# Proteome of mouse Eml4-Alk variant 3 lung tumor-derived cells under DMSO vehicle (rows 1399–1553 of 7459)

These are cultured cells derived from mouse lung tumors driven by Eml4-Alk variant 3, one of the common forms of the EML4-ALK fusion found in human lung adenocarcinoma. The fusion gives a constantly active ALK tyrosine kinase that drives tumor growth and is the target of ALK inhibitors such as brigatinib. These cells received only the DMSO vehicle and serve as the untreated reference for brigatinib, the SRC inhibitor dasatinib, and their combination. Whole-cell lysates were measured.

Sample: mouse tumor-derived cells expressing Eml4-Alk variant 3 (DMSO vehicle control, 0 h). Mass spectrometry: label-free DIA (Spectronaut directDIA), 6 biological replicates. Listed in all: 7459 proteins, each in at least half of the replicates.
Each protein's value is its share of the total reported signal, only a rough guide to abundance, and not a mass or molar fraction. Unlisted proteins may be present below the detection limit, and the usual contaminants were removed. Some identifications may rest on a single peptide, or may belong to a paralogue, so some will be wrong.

rank,symbol,accession,protein,abundance (ppm),detected_in
1399,Cryz,P47199,Quinone oxidoreductase,88,6/6
1400,Tspan8,Q8R3G9,Tetraspanin-8,88,6/6
1401,Dnaaf5,B9EJR8,Dynein axonemal assembly factor 5,88,6/6
1402,Gstz1,Q9WVL0,Maleylacetoacetate isomerase,88,6/6
1403,Kras,P32883,GTPase KRas,88,6/6
1404,Ntmt1,Q8R2U4,N-terminal Xaa-Pro-Lys N-methyltransferase 1,88,6/6
1405,Lamtor4,Q8CF66,Ragulator complex protein LAMTOR4,88,6/6
1406,Slc25a25,A2ASZ8,Mitochondrial adenyl nucleotide antiporter SLC25A25,88,6/6
1407,Atad3a,Q925I1,ATPase family AAA domain-containing protein 3A,87,6/6
1408,Bpnt1,Q9Z0S1,"3'(2'),5'-bisphosphate nucleotidase 1",87,6/6
1409,Uqcrq,Q9CQ69,Cytochrome b-c1 complex subunit 8,87,6/6
1410,Lgals2,Q9CQW5,Galectin-2,87,6/6
1411,Vldlr,P98156,Very low-density lipoprotein receptor,87,6/6
1412,Lxn,P70202,Latexin,87,6/6
1413,Rad23a,P54726,UV excision repair protein RAD23 homolog A,87,6/6
1414,Lman1,Q9D0F3,Protein ERGIC-53,87,6/6
1415,Marcksl1,P28667,MARCKS-related protein,87,6/6
1416,Camk2g,Q923T9,Calcium/calmodulin-dependent protein kinase type II subunit gamma,87,6/6
1417,Sf3b4,Q8QZY9,Splicing factor 3B subunit 4,87,6/6
1418,Gtf3c5,Q8R2T8,General transcription factor 3C polypeptide 5,87,6/6
1419,Tbc1d15,Q9CXF4,TBC1 domain family member 15,87,6/6
1420,Uck1,P52623,Uridine-cytidine kinase 1,87,6/6
1421,Pdcl,Q9DBX2,Phosducin-like protein,86,6/6
1422,Mocs1,Q5RKZ7,Molybdenum cofactor biosynthesis protein 1,86,6/6
1423,Nup107,Q8BH74,Nuclear pore complex protein Nup107,86,6/6
1424,Smarcc1,P97496,SWI/SNF complex subunit SMARCC1,86,6/6
1425,Gpx4,O70325,Phospholipid hydroperoxide glutathione peroxidase GPX4,86,6/6
1426,Mri1,Q9CQT1,Methylthioribose-1-phosphate isomerase,86,6/6
1427,Arhgef2,Q60875,Rho guanine nucleotide exchange factor 2,86,6/6
1428,Ndufc2,Q9CQ54,NADH dehydrogenase [ubiquinone] 1 subunit C2,86,6/6
1429,Ccdc12,Q8R344,Coiled-coil domain-containing protein 12,86,6/6
1430,Mrps34,Q9JIK9,Small ribosomal subunit protein mS34,86,6/6
1431,Acads,Q07417,"Short-chain specific acyl-CoA dehydrogenase, mitochondrial",85,6/6
1432,Blvrb,Q923D2,Flavin reductase (NADPH),85,6/6
1433,Qki,Q9QYS9,KH domain-containing RNA-binding protein QKI,85,6/6
1434,Nom1,Q3UFM5,Nucleolar MIF4G domain-containing protein 1,85,6/6
1435,Mrps22,Q9CXW2,Small ribosomal subunit protein mS22,85,6/6
1436,Tex10,Q3URQ0,Testis-expressed protein 10,85,6/6
1437,Tecr,Q9CY27,Very-long-chain enoyl-CoA reductase,85,6/6
1438,Cope,O89079,Coatomer subunit epsilon,85,6/6
1439,Ubr4,A2AN08,E3 ubiquitin-protein ligase UBR4,84,6/6
1440,Arfip1,G5E8V9,Arfaptin-1,84,6/6
1441,Mrpl4,Q9DCU6,Large ribosomal subunit protein uL4m,84,6/6
1442,Ppp1cc,P63087,Serine/threonine-protein phosphatase PP1-gamma catalytic subunit,84,6/6
1443,Ncor1,E9Q2B2,Nuclear receptor corepressor 1,84,6/6
1444,Lamb1,P02469,Laminin subunit beta-1,84,6/6
1445,Acaca,Q5SWU9,Acetyl-CoA carboxylase 1,84,6/6
1446,Mrfap1,Q9CQL7,MORF4 family-associated protein 1,84,6/6
1447,Acin1,Q9JIX8,Apoptotic chromatin condensation inducer in the nucleus,84,6/6
1448,Pfdn5,Q9WU28,Prefoldin subunit 5,84,6/6
1449,Tmem176b,Q9R1Q6,Transmembrane protein 176B,84,6/6
1450,Ythdf3,Q8BYK6,YTH domain-containing family protein 3,84,6/6
1451,Ndufa8,Q9DCJ5,NADH dehydrogenase [ubiquinone] 1 alpha subcomplex subunit 8,84,6/6
1452,Ndufv1,Q91YT0,"NADH dehydrogenase [ubiquinone] flavoprotein 1, mitochondrial",83,6/6
1453,Lsm5,P62322,U6 snRNA-associated Sm-like protein LSm5,83,6/6
1454,Rab34,Q0PD20,Ras-related protein Rab-34,83,6/6
1455,Sbds,P70122,Ribosome maturation protein SBDS,83,6/6
1456,Tpr,Q7M739,Nucleoprotein TPR,83,6/6
1457,Szrd1,Q6NXN1,SUZ RNA-binding domain-containing,83,6/6
1458,Dpm1,O70152,Dolichol-phosphate mannosyltransferase subunit 1,83,6/6
1459,Hspa13,Q8BM72,Heat shock 70 kDa protein 13,83,6/6
1460,Msh2,P43247,DNA mismatch repair protein Msh2,83,6/6
1461,Gfus,P23591,GDP-L-fucose synthase,83,6/6
1462,Pitpna,P53810,Phosphatidylinositol transfer protein alpha isoform,83,6/6
1463,Nnt,Q61941,"NAD(P) transhydrogenase, mitochondrial",83,6/6
1464,Adi1,Q99JT9,Acireductone dioxygenase,83,6/6
1465,Emc1,Q8C7X2,ER membrane protein complex subunit 1,83,6/6
1466,Cox6c,Q9CPQ1,Cytochrome c oxidase subunit 6C,83,6/6
1467,Psme1,P97371,Proteasome activator complex subunit 1,83,6/6
1468,Septin6,Q9R1T4,Septin-6,83,6/6
1469,Chlsn,Q9CXL3,Cholesin,83,6/6
1470,Rpa3,Q9CQ71,Replication protein A 14 kDa subunit,83,6/6
1471,Gclc,P97494,Glutamate--cysteine ligase catalytic subunit,83,6/6
1472,Zranb2,Q9R020,Zinc finger Ran-binding domain-containing protein 2,83,6/6
1473,Pnp,P23492,Purine nucleoside phosphorylase,82,6/6
1474,RTRAF,Q9CQE8,"RNA transcription, translation and transport factor protein",82,6/6
1475,Slc7a5,Q9Z127,Large neutral amino acids transporter small subunit 1,82,6/6
1476,Hat1,Q8BY71,Histone acetyltransferase type B catalytic subunit,82,6/6
1477,Eps8,Q08509,Epidermal growth factor receptor kinase substrate 8,82,6/6
1478,Cnot1,Q6ZQ08,CCR4-NOT transcription complex subunit 1,82,6/6
1479,Diaph1,E9PV41,Protein diaphanous homolog 1,82,6/6
1480,Ncoa5,Q91W39,Nuclear receptor coactivator 5,82,6/6
1481,Naa25,Q8BWZ3,"N-alpha-acetyltransferase 25, NatB auxiliary subunit",82,6/6
1482,Pycr1,Q922W5,"Pyrroline-5-carboxylate reductase 1, mitochondrial",82,6/6
1483,Hmbs,P22907,Porphobilinogen deaminase,82,6/6
1484,Atp6v0d1,P51863,V-type proton ATPase subunit d 1,82,6/6
1485,Mob1a,Q921Y0,MOB kinase activator 1A,82,6/6
1486,Prkacb,P68181,cAMP-dependent protein kinase catalytic subunit beta,82,6/6
1487,Fbp2,P70695,"Fructose-1,6-bisphosphatase isozyme 2",81,4/6
1488,Nudcd2,Q9CQ48,NudC domain-containing protein 2,81,6/6
1489,Ubl7,Q91W67,Ubiquitin-like protein 7,81,6/6
1490,Gnb1,P62874,Guanine nucleotide-binding protein G(I)/G(S)/G(T) subunit beta-1,81,6/6
1491,Cox7a2,P48771,"Cytochrome c oxidase subunit 7A2, mitochondrial",81,6/6
1492,Xrcc6,P23475,X-ray repair cross-complementing protein 6,81,6/6
1493,Rasa4,Q6PFQ7,Ras GTPase-activating protein 4,81,6/6
1494,Cip2a,Q8BWY9,Protein CIP2A,81,6/6
1495,Rrp12,Q6P5B0,RRP12-like protein,81,6/6
1496,Nptn,P97300,Neuroplastin,81,6/6
1497,Chordc1,Q9D1P4,Cysteine and histidine-rich domain-containing protein 1,81,6/6
1498,Hdgfl2,Q3UMU9,Hepatoma-derived growth factor-related protein 2,81,6/6
1499,Uqcrfs1,Q9CR68,"Cytochrome b-c1 complex subunit Rieske, mitochondrial",81,6/6
1500,Sik3,Q6P4S6,Serine/threonine-protein kinase SIK3,81,6/6
1501,Trappc3,O55013,Trafficking protein particle complex subunit 3,81,6/6
1502,Ephx1,Q9D379,Epoxide hydrolase 1,81,6/6
1503,Lpcat3,Q91V01,Lysophospholipid acyltransferase 5,81,6/6
1504,Ptgr3,Q8BGC4,Prostaglandin reductase-3,80,6/6
1505,Top2b,Q64511,DNA topoisomerase 2-beta,80,6/6
1506,Tmed9,Q99KF1,Transmembrane emp24 domain-containing protein 9,80,6/6
1507,Ube2q1,Q7TSS2,Ubiquitin-conjugating enzyme E2 Q1,80,6/6
1508,Dnajc7,Q9QYI3,DnaJ homolog subfamily C member 7,80,6/6
1509,Naa50,Q6PGB6,N-alpha-acetyltransferase 50,80,6/6
1510,Eif2b4,Q61749,Translation initiation factor eIF2B subunit delta,80,6/6
1511,Irf2bp2,E9Q1P8,Interferon regulatory factor 2-binding protein 2,80,6/6
1512,Acat2,Q8CAY6,"Acetyl-CoA acetyltransferase, cytosolic",80,6/6
1513,Cops3,O88543,COP9 signalosome complex subunit 3,80,6/6
1514,Srp54,P14576,Signal recognition particle subunit SRP54,79,6/6
1515,Nup43,P59235,Nucleoporin Nup43,79,6/6
1516,Glod4,Q9CPV4,Glyoxalase domain-containing protein 4,79,6/6
1517,Abi1,Q8CBW3,Abl interactor 1,79,6/6
1518,Agps,Q8C0I1,"Alkyldihydroxyacetonephosphate synthase, peroxisomal",79,6/6
1519,Mak16,Q8BGS0,Protein MAK16 homolog,79,6/6
1520,Numa1,E9Q7G0,Nuclear mitotic apparatus protein 1,79,6/6
1521,Mphosph6,Q9D1Q1,M-phase phosphoprotein 6,79,6/6
1522,Wasf2,Q8BH43,Actin-binding protein WASF2,79,6/6
1523,Rad21,Q61550,Double-strand-break repair protein rad21 homolog,79,6/6
1524,Synj2,Q9D2G5,Synaptojanin-2,78,6/6
1525,Ppp1r14b,Q62084,Protein phosphatase 1 regulatory subunit 14B,78,6/6
1526,Comt,O88587,Catechol O-methyltransferase,78,6/6
1527,Osbpl9,A2A8Z1,Oxysterol-binding protein-related protein 9,78,6/6
1528,Apeh,Q8R146,Acylamino-acid-releasing enzyme,78,6/6
1529,Suclg2,Q9Z2I8,"Succinate--CoA ligase [GDP-forming] subunit beta, mitochondrial",78,6/6
1530,Prps2,Q9CS42,Ribose-phosphate pyrophosphokinase 2,78,6/6
1531,Tpd52,E9PUA7,Tumor protein D52,78,6/6
1532,Lsm12,Q9D0R8,Protein LSM12,78,6/6
1533,Cstf1,Q99LC2,Cleavage stimulation factor subunit 1,78,6/6
1534,Uqcrb,Q9D855,Cytochrome b-c1 complex subunit 7,78,6/6
1535,Arpc5l,Q9D898,Actin-related protein 2/3 complex subunit 5-like protein,78,6/6
1536,Urod,P70697,Uroporphyrinogen decarboxylase,78,6/6
1537,Ube2z,Q3UE37,Ubiquitin-conjugating enzyme E2 Z,78,6/6
1538,Arl14ep,Q8BIX3,ARL14 effector protein,78,6/6
1539,Ckap5,A0A0R4J0K2,Cytoskeleton-associated protein 5,78,6/6
1540,Arf5,P84084,ADP-ribosylation factor 5,78,6/6
1541,Baiap2,Q8BKX1,BAR/IMD domain-containing adapter protein 2,77,6/6
1542,Mrpl39,Q9JKF7,Large ribosomal subunit protein mL39,77,6/6
1543,Fah,P35505,Fumarylacetoacetase,77,6/6
1544,Znrd2,P56873,Protein ZNRD2,77,6/6
1545,Fhl3,Q9R059,Four and a half LIM domains protein 3,77,6/6
1546,Drg2,Q9QXB9,Developmentally-regulated GTP-binding protein 2,77,6/6
1547,Pdcd6,P12815,Programmed cell death protein 6,77,6/6
1548,Zwint,Q9CQU5,Outer kinetochore KNL1 complex subunit ZWINT,77,6/6
1549,Spr,Q91XH5,Sepiapterin reductase,77,6/6
1550,Ykt6,Q9CQW1,Synaptobrevin homolog YKT6,77,6/6
1551,Actr1b,Q8R5C5,Beta-centractin,77,6/6
1552,Pgap1,Q3UUQ7,GPI inositol-deacylase,77,6/6
1553,Prune1,Q8BIW1,Exopolyphosphatase PRUNE1,77,6/6